# Decellularized colon extracellular matrix in mice at day 80 after DSS colitis compared with healthy mice (rows 1–272 of 1088)

Dextran sulfate sodium (DSS) causes acute colitis in mice by damaging the colonic epithelium, after which the tissue appears to heal. Colons taken at day 80, long after the acute injury, and from healthy mice were decellularized. The remaining matrix-rich material was analysed by label-free mass spectrometry to test whether the matrix keeps lasting changes from the earlier inflammation.

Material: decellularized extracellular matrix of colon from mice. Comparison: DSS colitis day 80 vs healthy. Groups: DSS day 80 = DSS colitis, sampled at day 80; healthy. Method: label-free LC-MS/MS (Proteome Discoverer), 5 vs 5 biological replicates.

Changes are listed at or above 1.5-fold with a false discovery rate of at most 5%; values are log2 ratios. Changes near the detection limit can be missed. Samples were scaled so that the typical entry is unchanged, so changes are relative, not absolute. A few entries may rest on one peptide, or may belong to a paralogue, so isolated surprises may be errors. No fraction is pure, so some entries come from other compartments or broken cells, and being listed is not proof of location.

Of 5587 proteins tested, 534 were higher and 554 lower in “DSS day 80” than in “healthy”.

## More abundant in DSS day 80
gene name,protein,log2 fold change,consistent replicates
H1-5,Histone H1.5,+7.1,5/5
Irf7,Interferon regulatory factor 7,+6.8,5/5
Mmp8,Neutrophil collagenase,+6.4,5/5
H1-2,Histone H1.2,+6.3,5/5
H1-1,Histone H1.1,+6.0,5/5
H1-0,Histone H1.0,+5.5,5/5
Rsl1d1,Ribosomal L1 domain-containing protein 1,+4.9,5/5
H1-4,Histone H1.4,+4.7,5/5
Ccdc91,Coiled-coil domain-containing protein 91,+4.3,5/5
Atr,Serine/threonine-protein kinase ATR,+4.2,5/5
Emilin3,EMILIN-3,+4.1,5/5
Tek,Angiopoietin-1 receptor,+4.1,5/5
Sdr39u1,Epimerase family protein SDR39U1,+4.1,5/5
Gmps,GMP synthase [glutamine-hydrolyzing],+4.1,5/5
Mrpl30,Large ribosomal subunit protein uL30m,+4.0,5/5
Elane,Neutrophil elastase,+3.7,5/5
Gsdmd,Gasdermin-D,+3.4,5/5
Emsy,BRCA2-interacting transcriptional repressor EMSY,+3.4,5/5
Prmt3,Protein arginine N-methyltransferase 3,+3.4,5/5
Usp20,Ubiquitin carboxyl-terminal hydrolase 20,+3.4,5/5
Mrpl27,Large ribosomal subunit protein bL27m,+3.4,5/5
Krr1,KRR1 small subunit processome component homolog,+3.2,5/5
Plcd3,"1-phosphatidylinositol 4,5-bisphosphate phosphodiesterase delta-3",+3.2,5/5
Cwc25,Pre-mRNA-splicing factor CWC25 homolog,+3.0,5/5
Rbm26,RNA-binding protein 26,+3.0,5/5
Tjp1,Tight junction protein 1,+2.9,5/5
Bbx,HMG box transcription factor BBX,+2.9,5/5
Ttc39a,Tetratricopeptide repeat protein 39A,+2.9,5/5
Tjp3,Tight junction protein ZO-3,+2.9,5/5
Mmp9,Matrix metalloproteinase-9,+2.8,5/5
Wdr44,WD repeat-containing protein 44,+2.8,5/5
Reg3b,Regenerating islet-derived protein 3-beta,+2.7,5/5
Smarcc1,SWI/SNF complex subunit SMARCC1,+2.7,5/5
Chtop,Chromatin target of PRMT1 protein,+2.7,5/5
Ppib,Peptidyl-prolyl cis-trans isomerase B,+2.7,5/5
Tp53i13,Tumor protein p53-inducible protein 13,+2.7,5/5
Grem1,Gremlin-1,+2.6,5/5
S100a9,Protein S100-A9,+2.6,5/5
Hmg20a,High mobility group protein 20A,+2.6,5/5
Cep57,Centrosomal protein of 57 kDa,+2.6,5/5
Bdp1,Transcription factor TFIIIB component B'' homolog,+2.6,5/5
Bmp5,Bone morphogenetic protein 5,+2.6,5/5
Nol6,Nucleolar protein 6,+2.6,5/5
Mtrex,Exosome RNA helicase MTR4,+2.5,5/5
Gfap,Glial fibrillary acidic protein,+2.5,5/5
Stau2,Double-stranded RNA-binding protein Staufen homolog 2,+2.5,5/5
Set,Protein SET,+2.5,5/5
Bcl2l14,Apoptosis facilitator Bcl-2-like protein 14,+2.5,5/5
Klf16,Krueppel-like factor 16,+2.4,5/5
Tsc22d1,TSC22 domain family protein 1,+2.4,5/5
Atp5f1e,"ATP synthase F(1) complex subunit epsilon, mitochondrial",+2.4,5/5
Ift22,Intraflagellar transport protein 22 homolog,+2.4,5/5
Ltbp2,Latent-transforming growth factor beta-binding protein 2,+2.4,5/5
Tars2,"Threonine--tRNA ligase, mitochondrial",+2.4,5/5
Nadk,NAD kinase,+2.4,5/5
Top1,DNA topoisomerase 1,+2.4,5/5
Dlat,"Dihydrolipoyllysine-residue acetyltransferase component of pyruvate dehydrogenase complex, mitochondrial",+2.3,5/5
Ttc21a,Tetratricopeptide repeat protein 21A,+2.3,5/5
Khsrp,Far upstream element-binding protein 2,+2.3,5/5
H2-Q8,"H-2 class I histocompatibility antigen, Q8 alpha chain",+2.3,5/5
Fam184b,Protein FAM184B,+2.3,5/5
Mrpl15,Large ribosomal subunit protein uL15m,+2.3,5/5
Cap1,Adenylyl cyclase-associated protein 1,+2.3,5/5
Hint1,Adenosine 5'-monophosphoramidase HINT1,+2.3,5/5
Pkp3,Plakophilin-3,+2.3,5/5
Ctsg,Cathepsin G,+2.3,5/5
Acp5,Tartrate-resistant acid phosphatase type 5,+2.3,5/5
Tex2,Testis-expressed protein 2,+2.3,3/3
Safb,Scaffold attachment factor B1,+2.3,5/5
Fcsk,L-fucose kinase,+2.2,5/5
Cycs,"Cytochrome c, somatic",+2.2,5/5
Hsd17b8,(3R)-3-hydroxyacyl-CoA dehydrogenase,+2.2,5/5
Trim59,Tripartite motif-containing protein 59,+2.2,4/4
Lgals4,Galectin-4,+2.2,5/5
H2bc1,Histone H2B type 1-A,+2.2,5/5
Plgrkt,Plasminogen receptor (KT),+2.2,5/5
Sltm,SAFB-like transcription modulator,+2.2,5/5
Rpl36,Large ribosomal subunit protein eL36,+2.2,5/5
Rpl27,Large ribosomal subunit protein eL27,+2.1,5/5
Acod1,Cis-aconitate decarboxylase,+2.1,5/5
Des,Desmin,+2.1,5/5
Mpo,Myeloperoxidase,+2.1,5/5
Kifc1,Kinesin-like protein KIFC1,+2.1,5/5
Plin4,Perilipin-4,+2.1,5/5
Carmil2,"Capping protein, Arp2/3 and myosin-I linker protein 2",+2.1,2/2
Atp5po,"ATP synthase peripheral stalk subunit OSCP, mitochondrial",+2.1,5/5
Stx11,Syntaxin-11,+2.1,5/5
Cenpb,Major centromere autoantigen B,+2.1,5/5
Rpl6,Large ribosomal subunit protein eL6,+2.0,5/5
Prps1,Ribose-phosphate pyrophosphokinase 1,+2.0,5/5
Klra2,Killer cell lectin-like receptor 2,+2.0,5/5
Ctsb,Cathepsin B,+2.0,5/5
Serpinb1a,Leukocyte elastase inhibitor A,+2.0,5/5
Cpeb2,Cytoplasmic polyadenylation element-binding protein 2,+2.0,3/3
Rapgef2,Rap guanine nucleotide exchange factor 2,+2.0,5/5
Dmxl1,DmX-like protein 1,+2.0,5/5
Mrpl38,Large ribosomal subunit protein mL38,+2.0,5/5
Rpl8,Large ribosomal subunit protein uL2,+2.0,5/5
Stk11,Serine/threonine-protein kinase STK11,+2.0,5/5
Psip1,PC4 and SFRS1-interacting protein,+2.0,5/5
Svs4,Seminal vesicle secretory protein 4,+2.0,5/5
Kdm1a,Lysine-specific histone demethylase 1A,+1.9,5/5
Serpinh1,Serpin H1,+1.9,5/5
Igfbp5,Insulin-like growth factor-binding protein 5,+1.9,5/5
Rbm39,RNA-binding protein 39,+1.9,5/5
Aco2,"Aconitate hydratase, mitochondrial",+1.9,5/5
Mrpl53,Large ribosomal subunit protein mL53,+1.9,5/5
Fam107b,Protein FAM107B,+1.9,5/5
Actr3b,Actin-related protein 3B,+1.9,5/5
Ccdc88c,Protein Daple,+1.9,5/5
Rfc4,Replication factor C subunit 4,+1.9,5/5
Dock10,Dedicator of cytokinesis protein 10,+1.9,5/5
Loxl3,Lysyl oxidase homolog 3,+1.9,5/5
Wdr90,WD repeat-containing protein 90,+1.8,5/5
Hnrnpdl,Heterogeneous nuclear ribonucleoprotein D-like,+1.8,5/5
Sart3,"Spliceosome associated factor 3, U4/U6 recycling protein",+1.8,5/5
Septin10,Septin-10,+1.8,5/5
Pusl1,tRNA pseudouridine synthase-like 1,+1.8,5/5
Rpl29,Large ribosomal subunit protein eL29,+1.8,5/5

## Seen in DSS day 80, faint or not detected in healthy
gene,protein name,replicates detected
Ccdc136,Coiled-coil domain-containing protein 136,5/5
Ciapin1,Anamorsin,4/5
Eogt,EGF domain-specific O-linked N-acetylglucosamine transferase,5/5
Ltf,Lactotransferrin,5/5
Fat3,Protocadherin Fat 3,5/5
Eif2ak3,Eukaryotic translation initiation factor 2-alpha kinase 3,5/5
Mcpt4,Mast cell protease 4,4/5
Elf4,ETS-related transcription factor Elf-4,4/5
Ccdc71,Coiled-coil domain-containing protein 71,5/5
C1qa,Complement C1q subcomponent subunit A,5/5
Cdk2ap2,Cyclin-dependent kinase 2-associated protein 2,5/5
Bcl11b,B-cell lymphoma/leukemia 11B,4/5
Adsl,Adenylosuccinate lyase,4/5
Mipol1,Mirror-image polydactyly gene 1 protein homolog,4/5
Actrt3,Actin-related protein T3,5/5
Rptor,Regulatory-associated protein of mTOR,4/5
Ercc3,General transcription and DNA repair factor IIH helicase/translocase subunit XPB,4/5
P01679,Ig kappa chain V-VI region J539,5/5
Themis,Protein THEMIS,5/5
Pcdhb6,Protocadherin beta-6,5/5

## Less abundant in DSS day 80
gene,description,log2 fold change,consistent replicates
Tenm4,Teneurin-4,-5.2,4/4
Mrps16,Small ribosomal subunit protein bS16m,-4.6,4/4
Sorcs1,VPS10 domain-containing receptor SorCS1,-4.6,4/4
Rab11fip4,Rab11 family-interacting protein 4,-4.5,2/2
Banf1,Barrier-to-autointegration factor,-4.3,5/5
Msh5,MutS protein homolog 5,-4.0,5/5
Ccl28,C-C motif chemokine 28,-3.6,5/5
Cd163,Scavenger receptor cysteine-rich type 1 protein M130,-3.6,5/5
Igf2r,Cation-independent mannose-6-phosphate receptor,-3.5,5/5
Enpp6,Glycerophosphocholine cholinephosphodiesterase ENPP6,-3.5,2/2
Carmil1,F-actin-uncapping protein LRRC16A,-3.4,2/2
C1galt1,Glycoprotein-N-acetylgalactosamine 3-beta-galactosyltransferase 1,-3.3,5/5
Cnpy2,Protein canopy homolog 2,-3.2,5/5
Arid2,AT-rich interactive domain-containing protein 2,-3.1,5/5
Dna2,DNA replication ATP-dependent helicase/nuclease DNA2,-3.1,3/3
Hapln1,Hyaluronan and proteoglycan link protein 1,-3.1,5/5
Cetn2,Centrin-2,-3.0,5/5
Tpm2,Tropomyosin beta chain,-3.0,5/5
Adck5,Uncharacterized aarF domain-containing protein kinase 5,-3.0,5/5
Vps37a,Vacuolar protein sorting-associated protein 37A,-3.0,3/3
Epcam,Epithelial cell adhesion molecule,-2.9,3/3
Gpr15lg,Protein GPR15LG,-2.9,5/5
Ptgis,Prostacyclin synthase,-2.9,3/3
Ptpa,Serine/threonine-protein phosphatase 2A activator,-2.8,4/4
Lca5,Lebercilin,-2.8,5/5
Gtf2f1,General transcription factor IIF subunit 1,-2.7,5/5
Clta,Clathrin light chain A,-2.7,5/5
Brap,BRCA1-associated protein,-2.7,5/5
Vwa1,von Willebrand factor A domain-containing protein 1,-2.7,5/5
Col1a2,Collagen alpha-2(I) chain,-2.7,5/5
Iars2,"Isoleucine--tRNA ligase, mitochondrial",-2.6,4/4
Txlng,Gamma-taxilin,-2.6,2/2
Pgrmc2,Membrane-associated progesterone receptor component 2,-2.6,5/5
Edem3,ER degradation-enhancing alpha-mannosidase-like protein 3,-2.6,4/4
Entpd2,Ectonucleoside triphosphate diphosphohydrolase 2,-2.6,5/5
Unc5c,Netrin receptor UNC5C,-2.6,5/5
Myl9,Myosin regulatory light polypeptide 9,-2.6,5/5
Ell2,RNA polymerase II elongation factor ELL2,-2.6,4/4
Jph2,Junctophilin-2,-2.6,5/5
Cfi,Complement factor I,-2.5,4/4
Itga6,Integrin alpha-6,-2.5,5/5
Btn2a2,Butyrophilin subfamily 2 member A2,-2.5,5/5
Calcoco1,Calcium-binding and coiled-coil domain-containing protein 1,-2.5,5/5
Ddrgk1,DDRGK domain-containing protein 1,-2.5,5/5
Rftn2,Raftlin-2,-2.5,3/3
Pgrmc1,Membrane-associated progesterone receptor component 1,-2.4,5/5
Map2k1,Dual specificity mitogen-activated protein kinase kinase 1,-2.4,5/5
Znf569,Zinc finger protein 569,-2.4,4/4
Cltb,Clathrin light chain B,-2.4,4/4
Znf445,Zinc finger protein 445,-2.4,2/2
Atxn1,Ataxin-1,-2.4,4/4
Oas3,2'-5'-oligoadenylate synthase 3,-2.4,3/3
Prorsd1,Prolyl-tRNA synthetase associated domain-containing protein 1,-2.3,5/5
Med1,Mediator of RNA polymerase II transcription subunit 1,-2.3,5/5
Strap,Serine-threonine kinase receptor-associated protein,-2.3,5/5
Col9a1,Collagen alpha-1(IX) chain,-2.3,4/4
Col5a1,Collagen alpha-1(V) chain,-2.3,5/5
Optn,Optineurin,-2.3,2/2
Myh6,Myosin-6,-2.3,2/2
Rab3c,Ras-related protein Rab-3C,-2.3,5/5
Csf1r,Macrophage colony-stimulating factor 1 receptor,-2.3,3/3
Gstm5,Glutathione S-transferase Mu 5,-2.3,5/5
Anxa5,Annexin A5,-2.2,5/5
Mob2,MOB kinase activator 2,-2.2,4/4
Nlrc5,Protein NLRC5,-2.2,5/5
Ak3,"GTP:AMP phosphotransferase AK3, mitochondrial",-2.2,5/5
Tpm1,Tropomyosin alpha-1 chain,-2.2,5/5
Adk,Adenosine kinase,-2.2,5/5
Kmt2c,Histone-lysine N-methyltransferase 2C,-2.2,5/5
Nrm,Nurim,-2.2,3/3
Col8a1,Collagen alpha-1(VIII) chain,-2.2,5/5
Pus1,Pseudouridylate synthase 1 homolog,-2.2,4/4
Adcy6,Adenylate cyclase type 6,-2.2,5/5
Hk3,Hexokinase-3,-2.1,5/5
Fnip1,Folliculin-interacting protein 1,-2.1,5/5
Znf385c,Zinc finger protein 385C,-2.1,5/5
Ptgs1,Prostaglandin G/H synthase 1,-2.1,5/5
Fto,Alpha-ketoglutarate-dependent dioxygenase FTO,-2.1,5/5
D2hgdh,"D-2-hydroxyglutarate dehydrogenase, mitochondrial",-2.1,5/5
Glrx5,"Glutaredoxin-related protein 5, mitochondrial",-2.1,5/5
Ctif,CBP80/20-dependent translation initiation factor,-2.1,4/4
Gclm,Glutamate--cysteine ligase regulatory subunit,-2.1,5/5
Calr,Calreticulin,-2.1,5/5
Xylt1,Xylosyltransferase 1,-2.1,5/5
Ambp,Protein AMBP,-2.0,5/5
Jade2,E3 ubiquitin-protein ligase Jade-2,-2.0,5/5
Endog,"Endonuclease G, mitochondrial",-2.0,5/5
Ucp3,Putative mitochondrial transporter UCP3,-2.0,5/5
Zc3h12a,Endoribonuclease ZC3H12A,-2.0,3/3
Aoc1,Diamine oxidase [copper-containing],-2.0,5/5
Clic1,Chloride intracellular channel protein 1,-1.9,5/5
Ptbp1,Polypyrimidine tract-binding protein 1,-1.9,5/5
Cpne3,Copine-3,-1.9,5/5
Scaf1,"Splicing factor, arginine/serine-rich 19",-1.9,3/3
Prxl2a,Peroxiredoxin-like 2A,-1.9,5/5
Clic4,Chloride intracellular channel protein 4,-1.9,5/5
Gorasp2,Golgi reassembly-stacking protein 2,-1.9,5/5
Ca4,Carbonic anhydrase 4,-1.9,3/3
Arnt,Aryl hydrocarbon receptor nuclear translocator,-1.9,5/5
Tbcd,Tubulin-specific chaperone D,-1.9,4/4
Ipo8,Importin-8,-1.9,5/5
Col4a3,Collagen alpha-3(IV) chain,-1.9,5/5
Fmo2,Dimethylaniline monooxygenase [N-oxide-forming] 2,-1.9,5/5
Gpr89,Golgi pH regulator,-1.9,3/3
Pum3,Pumilio homolog 3,-1.9,5/5
Postn,Periostin,-1.8,5/5
Pfn1,Profilin-1,-1.8,5/5
Osmr,Oncostatin-M-specific receptor subunit beta,-1.8,5/5
Slc27a1,Long-chain fatty acid transport protein 1,-1.8,5/5
Uba1,Ubiquitin-like modifier-activating enzyme 1,-1.8,5/5
Col1a1,Collagen alpha-1(I) chain,-1.8,5/5
Znrf2,E3 ubiquitin-protein ligase ZNRF2,-1.8,4/4
Cand2,Cullin-associated NEDD8-dissociated protein 2,-1.8,5/5
Tank,TRAF family member-associated NF-kappa-B activator,-1.8,3/3
Snrnp27,U4/U6.U5 small nuclear ribonucleoprotein 27 kDa protein,-1.8,5/5
Ywhag,14-3-3 protein gamma,-1.8,5/5
Ddx42,ATP-dependent RNA helicase DDX42,-1.8,4/4
Myl6,Myosin light polypeptide 6,-1.8,5/5
Xpnpep1,Xaa-Pro aminopeptidase 1,-1.8,5/5

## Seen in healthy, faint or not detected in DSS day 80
gene name,protein,replicates detected
Trpm1,Transient receptor potential cation channel subfamily M member 1,5/5
Flt4,Vascular endothelial growth factor receptor 3,5/5
Parg,Poly(ADP-ribose) glycohydrolase,5/5
Obscn,Obscurin,5/5
Gsr,"Glutathione reductase, mitochondrial",4/5
Tsc22d3,TSC22 domain family protein 3,4/5
Ninj1,Ninjurin-1,4/5
Ilrun,Protein ILRUN,4/5
Xpc,DNA repair protein complementing XP-C cells homolog,4/5
Wipf1,WAS/WASL-interacting protein family member 1,5/5
Eif1ad,Probable RNA-binding protein EIF1AD,4/5
Gfm1,"Elongation factor G, mitochondrial",4/5
Ank3,Ankyrin-3,4/5
Ankrd7,Ankyrin repeat domain-containing protein 7,5/5

Linker histone H1 variants rise steeply, together with neutrophil proteins such as neutrophil collagenase (Mmp8), neutrophil elastase, myeloperoxidase and lactotransferrin, and mast cell protease 4 is detected only after colitis. Epithelial cell adhesion molecule, Cd163 and Ccl28 are lower. Many of the largest folds involve low-abundance nuclear and mitochondrial proteins that decellularization leaves behind, so individual extreme values deserve caution.